== PF3D7_1462100, Uncharacterized protein, Plasmodium falciparum ==

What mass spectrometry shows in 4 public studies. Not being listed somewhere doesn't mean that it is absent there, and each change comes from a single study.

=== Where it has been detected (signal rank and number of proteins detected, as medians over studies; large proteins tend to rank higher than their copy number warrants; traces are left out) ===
- cultured cells | no. 1900 of 3800 (2 studies, 1900 to 2000)
- asexual blood stage (Plasmodium falciparum with Homo sapiens) | no. 3100 of 5900 (1 study)
- gametocytes | no. 2800 of 4300 (1 study)

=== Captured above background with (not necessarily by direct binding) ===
- PfSAMS-GFP-BirA pull-down vs wild-type NF54 control pull-down, in streptavidin pull-downs from schizont-stage Plasmodium falciparum NF54 parasites cultured in human erythrocytes: quantified only in PfSAMS BioID (n=3)